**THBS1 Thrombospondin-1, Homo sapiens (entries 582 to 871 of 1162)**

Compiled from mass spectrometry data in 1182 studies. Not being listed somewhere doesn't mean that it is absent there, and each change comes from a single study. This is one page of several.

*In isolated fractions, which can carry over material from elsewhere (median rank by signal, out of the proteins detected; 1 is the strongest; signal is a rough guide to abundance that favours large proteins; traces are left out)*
HCC4006 cells, culture medium  rank 1 of 850 (1 study)
keratinocytes, culture medium  rank 2 of 1400 (2 studies, 1 to 2)
platelets, secretome  rank 2 of 1900 (1 study)
brain microvascular endothelial cells, extracellular vesicles  rank 2 of 1500 (3 studies, 1 to 7)
HBEC34-KT cells, culture medium  rank 2 of 1400 (1 study)
MDA-MB-231 cells, culture medium  rank 4 of 2300 (4 studies, 1 to 220)
HUVEC, extracellular matrix deposit  rank 3 of 1700 (1 study)
N/TERT keratinocytes, culture medium  rank 2 of 740 (1 study)
HBEC3-KT cells, culture medium  rank 2 of 460 (1 study)
Huh7 cells, culture medium  rank 4 of 1400 (1 study)
mesenchymal stromal cells, extracellular vesicles  rank 6 of 2200 (1 study)
3D bone model, culture medium  rank 7 of 2300 (1 study)
H1650 cells, culture medium  rank 4 of 730 (1 study)
stem cells from human exfoliated deciduous teeth, culture medium  rank 8 of 2100 (1 study)
MDA-MB-468 cells, culture medium  rank 9 of 2400 (1 study)
AsPC-1 cells, culture medium  rank 7 of 1300 (1 study)
endometrial stromal cells, culture medium  rank 5 of 620 (1 study)
SUIT-2 cells, culture medium  rank 9 of 1900 (1 study)
iPSC-derived cardiac fibroblast matrix, decellularized extracellular matrix  rank 16 of 5700 (1 study)
HPDE H6c7 cells, culture medium  rank 5 of 510 (1 study)
T-47D cells, extracellular vesicles  rank 6 of 690 (1 study)
platelet releasate, secreted proteins  rank 3 of 170 (1 study)
breast fibroblasts, extracellular vesicles  rank 8 of 1100 (1 study)
MRC-5 cells, extracellular vesicles  rank 8 of 860 (2 studies, 6 to 9)
leukocyte- and platelet-rich fibrin, culture medium  rank 10 of 900 (1 study)
hTERT-RPE1 cells, culture medium  rank 8 of 540 (1 study)
brain microvascular endothelial cells, extracellular vesicles (Homo sapiens with Escherichia coli)  rank 12 of 1200 (1 study)
dental pulp stem cells, culture medium  rank 17 of 2300 (1 study)
HPDE cells, culture medium  rank 17 of 2000 (1 study)
N/TERT keratinocytes, cell surface  rank 21 of 2800 (1 study)
A549 cells, culture medium  rank 15 of 1400 (3 studies, 11 to 61)
mesenchymal stem cells, culture medium  rank 13 of 950 (1 study)
MDA-MB-231 cells, extracellular vesicles  rank 18 of 1600 (6 studies, 4 to 580)
amniotic mesenchymal stem cells, culture medium  rank 14 of 970 (1 study)
HFFF-TERT fibroblasts, cell surface  rank 20 of 1900 (2 studies, 16 to 23)
pancreatic stellate cells, culture medium  rank 21 of 2100 (1 study)
fibroblasts, culture medium  rank 11 of 510 (2 studies, 9 to 13)
vascular smooth muscle cells, extracellular matrix  rank 11 of 480 (1 study)
medulloblastoma cell lines, extracellular vesicles  rank 7 of 180 (1 study)
16HBE14o- cells, extracellular vesicles  rank 15 of 830 (1 study)
platelets, extracellular vesicles  rank 13 of 570 (2 studies, 10 to 16)
HNSCC cell lines, culture medium  rank 30 of 3000 (1 study)
fibroblasts, organelles  rank 50 of 6700 (1 study)
J82 cells, extracellular matrix  rank 13 of 430 (1 study)
H2228 cells, culture medium  rank 23 of 1300 (1 study)
mesenchymal progenitors, culture medium  rank 9 of 190 (1 study)
bone marrow mesenchymal stromal cells, culture medium  rank 22 of 1100 (2 studies, 14 to 30)
NCI-H358 cells in decellularized lung scaffold, extracellular matrix extract (Homo sapiens with Rattus norvegicus)  rank 37 of 3000 (1 study)
umbilical vein endothelial cells, culture medium  rank 8 of 120 (1 study)
mesenchymal stromal cells, culture medium  rank 9 of 150 (1 study)
LS1034 cells, culture medium  rank 55 of 5700 (1 study)
PANC-1 cells, extracellular vesicles  rank 37 of 2500 (1 study)
HPDE6-C7 cells, cell-derived extracellular matrix  rank 18 of 570 (1 study)
blood vessel organoids, secretome  rank 17 of 510 (1 study)
lung fibroblasts, extracellular matrix  rank 22 of 850 (1 study)
adipose-derived stem cells, culture medium  rank 20 of 700 (1 study)
ASC52telo cells, extracellular vesicles  rank 47 of 3700 (1 study)
HaCaT cells, culture medium  rank 24 of 980 (2 studies, 19 to 30)
fibroblasts, organelles (Homo sapiens with Murine respirovirus)  rank 67 of 6700 (1 study)
DiFi cells, extracellular nanoparticles  rank 30 of 1300 (1 study)
hemodialysis filter membrane eluate, eluate  rank 27 of 1000 (1 study)
blood plasma, extracellular vesicles (Homo sapiens with Mycobacterium tuberculosis)  rank 10 of 140 (1 study)
cardiac progenitor cells, extracellular vesicles  rank 26 of 960 (2 studies, 9 to 44)
articular cartilage explants, culture medium  rank 19 of 460 (1 study)
placental mesenchymal stromal cells, extracellular vesicles  rank 27 of 880 (1 study)
bone marrow mesenchymal stem cells, culture medium  rank 26 of 760 (2 studies, 12 to 39)
adipose-derived mesenchymal stromal cells, culture medium  rank 28 of 870 (4 studies, 18 to 56)
osteochondral explant culture medium, culture medium  rank 20 of 450 (1 study)
dermal fibroblasts, culture medium  rank 22 of 540 (3 studies, 10 to 47)
MCF7 cells, extracellular vesicles  rank 43 of 2000 (5 studies, 6 to 270)
LN-308 cells, culture medium  rank 32 of 1100 (1 study)
glioma cells, extracellular vesicles  rank 34 of 980 (1 study)
RPE-1 cells, cell-derived extracellular matrix  rank 38 of 1200 (1 study)
trophectoderm stem cells, extracellular vesicles  rank 52 of 2300 (1 study)
skin fibroblasts, extracellular vesicles  rank 26 of 520 (1 study)
cancer-associated fibroblasts, culture medium  rank 58 of 2300 (2 studies, 12 to 100)
RPE-1 cells, culture medium  rank 20 of 270 (2 studies, 14 to 27)
HCC4011 cells, culture medium  rank 37 of 850 (1 study)
pancreatic cancer cell lines, cell surface  rank 77 of 3600 (1 study)
atherosclerotic plaque, culture medium  rank 28 of 470 (1 study)
HF-TERT fibroblasts, cell surface (Homo sapiens with human cytomegalovirus)  rank 54 of 1700 (1 study)
LN-18 cells, culture medium  rank 31 of 510 (1 study)
salivary pellicle, pellicle  rank 22 of 260 (1 study)
U251 cells, culture medium  rank 20 of 200 (1 study)
H3255 cells, culture medium  rank 42 of 840 (1 study)
breast cancer cell lines, culture medium  rank 57 of 1500 (1 study)
nasal epithelial cells, mucus  rank 94 of 4000 (1 study)
iPSC-derived astrocytes, culture medium  rank 84 of 3100 (1 study)
RL95-2 cells, extracellular vesicles  rank 59 of 1400 (1 study)
cardiac fibroblasts, culture medium  rank 20 of 160 (1 study)
T24 cells, extracellular matrix  rank 47 of 880 (1 study)
blood serum, pH 11 detergent phase fraction  rank 20 of 160 (1 study)
CD138+ myeloma plasma cells, cell surface  rank 37 of 510 (1 study)
IMR-90 cells, culture medium  rank 27 of 270 (1 study)
Wharton's jelly mesenchymal stem cells, culture medium  rank 18 of 120 (1 study)
lung cancer cell lines, culture medium  rank 110 of 4100 (1 study)
amniotic fluid, depleted of abundant proteins (Homo sapiens with Human cytomegalovirus)  rank 53 of 960 (1 study)
HaCaT cells, cell surface  rank 57 of 1100 (1 study)
UM-UC-3 cells, extracellular matrix  rank 44 of 650 (1 study)
monocytes, cell surface  rank 39 of 500 (1 study)
H1975 cells, culture medium  rank 55 of 920 (2 studies, 4 to 110)
fibroblasts, nucleus  rank 150 of 6600 (1 study)
iPSC-derived cardiomyocytes, culture medium  rank 74 of 1500 (1 study)
lung microvascular endothelial cells, culture medium  rank 33 of 300 (1 study)
anterior tibialis tendon, fascicles  rank 17 of 78 (1 study)
LN-229 cells, culture medium  rank 27 of 200 (1 study)
Capan-2 cells, culture medium  rank 46 of 560 (1 study)
MCF-7 cells, culture medium  rank 49 of 580 (1 study)
adipocytes, culture medium  rank 83 of 1600 (1 study)
PANC-1 cells, culture medium  rank 85 of 1600 (3 studies, 28 to 340)
HS-5 cells, culture medium  rank 95 of 1900 (1 study)
SK-OV-3 cells, extracellular vesicles  rank 76 of 1200 (1 study)
myoblasts, membranes  rank 120 of 3000 (1 study)
blood plasma, extracellular vesicles  rank 64 of 770 (12 studies, middle half 42 to 120)
plasma cells, cell surface  rank 140 of 3500 (1 study)
LoVo cells, culture medium  rank 120 of 2100 (1 study)
bronchial epithelial cells, mucus  rank 160 of 4000 (1 study)
blood serum, extracellular vesicles  rank 62 of 580 (2 studies, 40 to 83)
keratinocytes, integrin adhesion complexes  rank 99 of 1500 (1 study)
aorta, heparin cation exchange peak  rank 110 of 1900 (1 study)
AGS cells, extracellular vesicles  rank 100 of 1400 (1 study)
colorectal cancer cell lines, culture medium  rank 180 of 4100 (1 study)
IMR-90 cells, soluble fraction  rank 230 of 7100 (1 study)
HepG2 cells, mitochondria  rank 120 of 1700 (1 study)
blood, depleted of abundant proteins  rank 93 of 1100 (1 study)
fibroblasts, nucleus (Homo sapiens with Murine respirovirus)  rank 230 of 6600 (1 study)
AC16 cells, extracellular vesicles  rank 130 of 2000 (1 study)
kidney machine perfusate, depleted of abundant proteins  rank 71 of 600 (1 study)
adipose-derived mesenchymal stem cells, culture medium  rank 49 of 270 (1 study)
induced pluripotent stem cells, culture medium  rank 120 of 1600 (1 study)
glioblastoma cells, culture medium  rank 150 of 2300 (2 studies, 9 to 290)
palmar fascia, culture medium  rank 37 of 140 (1 study)
dermal fibroblasts, extracellular matrix  rank 120 of 1400 (1 study)
PC-3 cells, extracellular vesicles  rank 200 of 3600 (1 study)
LoVo cells, extracellular vesicles  rank 150 of 2000 (1 study)
circulating angiogenic cells, culture medium  rank 120 of 1100 (1 study)
neutrophils, neutrophil extracellular traps  rank 90 of 640 (1 study)
breast, extracellular matrix  rank 83 of 540 (1 study)
T98G cells, culture medium  rank 81 of 450 (1 study)
blood serum, depleted of abundant proteins  rank 87 of 500 (14 studies, middle half 77 to 92)
HCT116 cells, extracellular vesicles  rank 140 of 1200 (2 studies, 25 to 250)
MRC-5 cells, membranes  rank 170 of 1800 (2 studies)
foreskin fibroblasts, cytoplasm  rank 310 of 5900 (1 study)
engineered vascular tissue, ECM-enriched extract (guanidine)  rank 360 of 7800 (1 study)
IMR-90 cells, lysosomes  rank 150 of 1300 (1 study)
blood plasma, HDL  rank 58 of 200 (1 study)
glioblastoma cells, mitochondria-associated membranes  rank 360 of 7500 (1 study)
pancreatic ductal adenocarcinoma cells, secretome  rank 240 of 3100 (1 study)
lung scaffold, decellularized extracellular matrix  rank 94 of 480 (1 study)
blood serum, extracellular vesicles (Homo sapiens with Mycobacterium tuberculosis)  rank 85 of 390 (1 study)
U2OS cells, SDS-insoluble fraction  rank 140 of 1000 (1 study)
blood plasma, depleted of abundant proteins  rank 110 of 660 (19 studies, middle half 88 to 150)
WI-26 fibroblasts, culture medium  rank 200 of 2000 (1 study)
CD4+ T cells, cell surface  rank 91 of 420 (1 study)
fibroblasts, mitochondria-enriched membranes  rank 250 of 3100 (1 study)
fibroblasts, cytosol  rank 360 of 6100 (1 study)
endothelial cell-pericyte junctions, cell-cell junctions  rank 120 of 630 (1 study)
bone marrow, extracellular vesicles  rank 140 of 950 (1 study)
SupT1 cells, virions (Homo sapiens with Human immunodeficiency virus 1)  rank 91 of 370 (1 study)
pancreatic cancer cell lines, culture medium  rank 260 of 2900 (2 studies, 47 to 470)
salivary pellicle, 3-min pellicle  rank 89 of 350 (1 study)
COLO 205 cells, culture medium  rank 230 of 2200 (1 study)
AGS cells, extracellular vesicles (Homo sapiens with Helicobacter pylori)  rank 190 of 1600 (1 study)
HT-29 cells, culture medium  rank 230 of 2200 (1 study)
H1299 cells, extracellular vesicles  rank 130 of 640 (1 study)
CD14+ monocytes, cell surface  rank 110 of 500 (1 study)
cancer-associated myofibroblasts, culture medium  rank 160 of 1000 (1 study)
virions (Human betaherpesvirus 5 with Homo sapiens)  rank 220 of 1800 (1 study)
HCT116 cells, culture medium  rank 260 of 2400 (2 studies)
MDA-MB-231 cells, exosomes  rank 120 of 530 (1 study)
engineered vascular tissue, soluble extract  rank 480 of 8100 (1 study)
MEG-01 cells, secretome  rank 270 of 2300 (1 study)
IMR-90 cells, insoluble fraction  rank 480 of 7300 (1 study)
aortic valve, core matrisome extract  rank 160 of 740 (1 study)
fibroblasts, mitochondria  rank 280 of 2300 (1 study)
HEK293T cells, lysosomes  rank 310 of 2700 (1 study)
HEK293T cells, culture medium  rank 230 of 1600 (1 study)
fibroblasts, cytosol (Homo sapiens with Murine respirovirus)  rank 470 of 5900 (1 study)
amniotic fluid, extracellular vesicles  rank 360 of 3400 (3 studies, 140 to 530)
BxPC-3 cells, culture medium  rank 320 of 2600 (1 study)
coronary artery endothelial cells, nucleus  rank 220 of 1200 (1 study)
trophectoderm stem cells, cell surface  rank 210 of 1000 (1 study)
NCI-H358 tumoroids, extracellular matrix extract  rank 340 of 2500 (1 study)
U2OS cells, mitochondria  rank 320 of 2100 (1 study)
JEG-3 cells, extracellular vesicles  rank 290 of 1600 (1 study)
16HBE14o- cells, microvesicles  rank 450 of 3800 (1 study)
placenta, extracellular matrix  rank 240 of 1100 (1 study)
PC-3 cells, membranes  rank 510 of 4600 (1 study)
BJ fibroblasts, protein aggregates  rank 290 of 1500 (1 study)
aorta, anion exchange late peak  rank 270 of 1200 (1 study)
saliva, extracellular vesicles  rank 270 of 1100 (1 study)
COLO 205 cells, extracellular vesicles  rank 360 of 2100 (1 study)
brain microvascular endothelial cells, culture medium  rank 340 of 1700 (1 study)
pancreatic cancer cell lines, nucleus  rank 440 of 2800 (1 study)
colorectal cancer organoids, culture medium  rank 510 of 3700 (1 study)
foreskin fibroblasts, nucleus  rank 590 of 4500 (1 study)
RPE1 cells, DNA-protein cross-links  rank 420 of 2200 (1 study)
vascular smooth muscle cells, extracellular vesicles  rank 430 of 2300 (2 studies, 18 to 840)
aorta, whole extract  rank 320 of 1200 (1 study)
urine, extracellular vesicles  rank 480 of 2700 (3 studies, 440 to 510)
RPE1 cells, chromatin  rank 630 of 4600 (1 study)
HIPEC cells, extracellular vesicles  rank 450 of 2200 (1 study)
aorta, anion exchange early peak  rank 340 of 1200 (1 study)
trophectoderm stem cells, nanovesicles  rank 480 of 2100 (1 study)
Man-13 embryonic stem cells, culture medium  rank 520 of 2300 (1 study)
A549 cells, early endosomes (Homo sapiens with Influenza A virus)  rank 970 of 7400 (1 study)
HIPEC cells, extracellular vesicles (Homo sapiens with Human betaherpesvirus 5)  rank 540 of 2300 (1 study)
cerebrospinal fluid, bead-enriched fraction  rank 440 of 1500 (1 study)
iPSC-derived astrocytes, extracellular vesicles (Homo sapiens with JC polyomavirus)  rank 730 of 3600 (1 study)
iPSC-derived astrocytes, extracellular vesicles  rank 770 of 3600 (1 study)
Caco-2 cells, culture medium  rank 620 of 2200 (1 study)
SW480 cells, culture medium  rank 1000 of 5100 (1 study)
cerebral cortex, microvessels  rank 1100 of 6100 (1 study)
LNCaP cells, extracellular vesicles  rank 1100 of 3800 (1 study)
16HBE14o- cells, microvesicles (Homo sapiens with Mycobacteroides abscessus)  rank 1200 of 4500 (1 study)
A549 cells, late endosomes (Homo sapiens with Influenza A virus)  rank 1700 of 7200 (1 study)

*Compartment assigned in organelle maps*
endoplasmic reticulum  MRC-5 cells, fibroblasts, CFBE41o- cells, A549 cells

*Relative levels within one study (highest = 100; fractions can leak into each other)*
central nervous system cancer cell lines 100, kidney cancer cell lines 87, biliary tract cancer cell lines 67, upper aerodigestive tract cancer cell lines 58, down to stomach cancer cell lines 12
HBMEC/ciB cells crude membranes 100, HBMEC/ciB cells plasma membrane 81, hCMEC/D3 cells crude membranes 16, hCMEC/D3 cells plasma membrane 15
BT-549 cells 100, HCC1954 cells 88, MCF7 cells 51, HCC1187 cells 50, down to HCC70 cells 25
BT-20 cells 100, SUM149PT cells 95, HCC1143 cells 88, HCC38 cells 53, down to T47D cells 26
MDA-MB-231 cells 100, BT-549 cells 93, HCC2157 cells 82, HCC1599 cells 75, down to HCC1937 cells 32
hepatic stellate cells 100, liver sinusoidal endothelial cells 12, Kupffer cells 5
foreskin fibroblasts 100, embryoid bodies 6, induced pluripotent stem cells 6
induced pluripotent stem cells 100, HT-29 cells 95, RKO cells 55
foreskin fibroblasts 100, embryoid bodies 37, embryonic stem cells 18
foreskin fibroblasts 100, embryoid bodies 20, embryonic stem cells 15
ECRF24 cells 100, ACHN cells 99, Caki-1 cells 39, A-498 cells 3, down to Caki-2 cells 3
Kasumi-10 cells 100, ALL-PO cells 86, MHH-CALL-4 cells 76, COG-LL-355h cells 71, down to Jurkat cells 9
MDA-MB-231 cells extracellular vesicles 100, MDA-MB-453 cells extracellular vesicles 15, ZR-75 cells extracellular vesicles 10, MCF7 cells extracellular vesicles 10
KYSE-270 cells 100, SU.86.86 cells 48, COR-L24 cells 2, TT cells 1
foreskin fibroblasts 100
fractions of trophectoderm stem cells: extracellular vesicles 100, whole 6, nanovesicles 5
CAL-33 cells 100, SK-N-AS cells 17, HEK293T cells 6, Jurkat cells 6
skull 100, vertebra 67, pelvis 49
RPE1 cells 100, U2OS cells 14, HCT116 cells 5, HEK293T cells 2
SNU-387 cells 100, SNU-182 cells 64, PH5CH hepatocytes 43, Hep3B cells 8, down to PLC/PRF/5 cells 1
SK-MEL-147 cells 100, LPS141 cells 91, NCI-H2030 cells 59, MCF7 cells 52, down to A431 cells 10
cancer-associated fibroblasts culture medium 100, lung cancer cell lines culture medium 85, colorectal cancer cell lines culture medium 47, pancreatic cancer cell lines culture medium 36
SW1990 cells 100, Panc 10.05 cells 64, HPAC cells 31, AsPC-1 cells 20, down to MIA PaCa-2 cells 7
GAMG cells 100, U2OS cells 41, Jurkat cells 15, HepG2 cells 4, down to RKO cells 1
SNU-387 cells 100, SNU-182 cells 64, PH5CM-LTb1 cells 57, PH5CH cells 43, down to PLC/PRF/5 cells 1
NCI-H1437 cells culture medium 100, NCI-H1975 cells culture medium 59, NCI-H23 cells culture medium 11
GIN31 cells 100, GIN8 cells 87, astrocytes 58, GIN28 cells 22
GIN31 cells membranes 100, GIN8 cells membranes 80, astrocytes membranes 25, GIN28 cells membranes 14
pancreatic stellate cells 100, PANC-1 and stellate cell co-culture 15
pancreatic stellate cells 100, PANC-1 and stellate cell co-culture 29
SK-OV-3 cells 100, JHOC-5 cells 8, CaOV3 cells 6, NIH:OVCAR-3 cells 5, down to OVSAHO cells 2
K562 cells 100, NOMO-1 cells 74, MOLM-16 cells 18
MDA-MB-231 cells 100, BT-549 cells 40, MCF10A cells 18
fractions of aorta: heparin cation exchange peak 100, anion exchange late peak 16, whole extract 15
fractions of MDA-MB-231 cells: small extracellular vesicles 100, large extracellular vesicles 41, motile vesicles 9, blebbisomes 9

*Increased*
human 1BR3-hTERT immortalized fibroblasts | 6 Gy irradiation (48 h) vs untreated, in PBRM1 knockout cells | 2.7x (n=2)
human A375 melanoma cells | BRAF inhibitor-resistant vs sensitive A375 cells | 2.3x (n=3)
human A375 melanoma cells | 6-thioguanine vs untreated, in parental cells | 3.2x (n=3, technical repeats)
human A375 melanoma cells | CR-1-31-B (10 nM, 36 h) vs DMSO | 3.2x (n=4)
BRAF-inhibitor-resistant human A375R melanoma cells selected with PLX4032 vs human A375 melanoma cells | BRAF-inhibitor-resistant A375R vs parental A375, both DMSO-treated | 3.1x (n=4)
human A431 epidermoid carcinoma cells | gefitinib (48 h) vs untreated, both with control siRNA | 1.5x (n=3)
human A549 lung carcinoma cells (lysate) | actinomycin D + nutlin-3a vs untreated | 2.1x (n=3)
human A549 lung adenocarcinoma cells | dexamethasone (1 µM, 48 h) vs untreated | 1.7x (n=4)
primary human alveolar type 2 epithelial cells cultured in decellularized human lung slices (newly synthesized proteins) | TGF-β1 (2 ng/ml, days 7-13) vs untreated, both at day 13 | 8.3x (n=4)
aortic valve tissue from human patients | severe calcific aortic stenosis vs non-stenotic controls | 3.1x (n=9)
culture medium of human articular cartilage explants | inflammatory cytokines (TNF-alpha, IL-6, sIL-6R) vs untreated | 3.8x (n=3, technical repeats)
human ASC/TERT1 adipose-derived mesenchymal stem cells carrying an empty vector | osteogenic induction for 14 days vs growth medium (day 0), mock control cells | 3.2x (n=3)
human ASC/TERT1 adipose-derived mesenchymal stem cells carrying a control shRNA vector | osteogenic induction for 14 days vs growth medium (day 0), control shRNA cells | 1.5x (n=3)
human BEAS-2B bronchial epithelial cells | 5 µM CdCl2 (24 h) vs untreated | 7.9x (n=6)
blood plasma fractions of elderly patients after depletion of abundant proteins | activated platelet-rich plasma vs platelet-poor plasma | 1.6x (n=32)
non-depleted blood plasma of adults with obesity undergoing Roux-en-Y gastric bypass | 9 months after Roux-en-Y gastric bypass vs before surgery | 1.9x (n=25)
blood plasma of adults undergoing sprint-interval exercise | immediately after sprint-interval exercise vs before exercise | 2.7x (n=8)
blood serum from human donors vs blood plasma from human donors | serum vs plasma | 3.5x (n=72)
serum of adults, discovery cohort | pancreatic ductal adenocarcinoma vs healthy control | 1.7x (n=60)
primary human brain microvascular endothelial cells expanded in culture | 100 µM paraquat (24 h) vs untreated | 1.6x (n=3)
surgically resected breast tissue from patients with triple-negative breast cancer | triple-negative breast tumor vs matched adjacent non-tumor tissue | 3.2x (n=9)
human BT-549 breast cancer cells vs human MCF-10A breast epithelial cells | BT-549 triple-negative breast cancer cells vs non-tumorigenic MCF-10A cells | 2.1x (n=9)
human BxPC-3 pancreatic ductal adenocarcinoma cells | RS-35d (20 µM, 24 h) vs DMSO vehicle | 18x (n=3)
human Calu-3 lung adenocarcinoma cells | ancestral SARS-CoV-2 (7 days) vs UV-inactivated ancestral virus | 1.5x (n=3)
human Calu-3 lung adenocarcinoma cells | ancestral SARS-CoV-2 (7 days) vs not infected | 1.6x (n=3)
human Calu-3 lung adenocarcinoma cells | alpha variant SARS-CoV-2 (7 days) vs not infected | 3.3x (n=3)
cerebrospinal fluid from human patients | subarachnoid hemorrhage vs control | 2.6x (n=4)
choroid plexus organoids grown from a human stem cell line | 1% O2 for 24 h then 24 h normoxia vs healthy normoxia | 4.3x (n=9)
formalin-fixed paraffin-embedded tissue from colorectal cancer patients | primary colorectal cancer tumour vs normal colon tissue | 2.2x (n=16)
colorectal adenocarcinoma tissue of colorectal cancer patients vs colonic mucosa of colorectal cancer patients | colorectal adenocarcinoma vs matched benign colonic mucosa | 4.3x (n=15)
primary human coronary artery endothelial cells cultured for 7 days | 1% O2 vs 20% O2 for 7 days | 2.6x (n=5)
conditioned basal media from primary human coronary artery smooth muscle cells | L37AY40A mutant anastellin (30 µM, 24 h) vs untreated | 14x (n=3)
embryoid bodies differentiated from human H9 embryonic stem cells vs human H9 embryonic stem cells | embryoid body differentiation vs undifferentiated stem cells | 2x (n=3)
embryoid bodies differentiated from human HS980 embryonic stem cells vs human HS980 embryonic stem cells | embryoid body differentiation vs undifferentiated stem cells | 1.3x (n=3)
human EW-22 Ewing sarcoma cells with doxycycline-inducible EWSR1-FLI1 shRNA | doxycycline-induced EWSR1-FLI1 knockdown vs untreated | 1.9x (n=3)
human EW-7 Ewing sarcoma cells with doxycycline-inducible EWSR1-FLI1 shRNA | doxycycline-induced EWSR1-FLI1 knockdown vs untreated | 3.7x (n=3)
human foreskin fibroblasts (HFF) | 1 uM niclosamide vs DMSO | 2.3x (n=3, technical repeats)
human foreskin fibroblasts (HFF) | 10 uM niclosamide vs DMSO | 2.6x (n=3, technical repeats)